**CTHT_0043510 (DUF2433 domain-containing protein), Chaetomium thermophilum**

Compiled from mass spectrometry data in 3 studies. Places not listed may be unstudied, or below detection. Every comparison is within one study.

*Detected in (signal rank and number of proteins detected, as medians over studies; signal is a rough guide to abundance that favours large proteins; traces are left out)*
mycelium — no. 180 of 3700 (1 study)
cultured cells — no. 950 of 5000 (1 study)

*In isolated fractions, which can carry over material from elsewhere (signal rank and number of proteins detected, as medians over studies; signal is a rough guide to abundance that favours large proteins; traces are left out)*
cultured cells, high-molecular-weight SEC fractions — no. 350 of 3000 (1 study)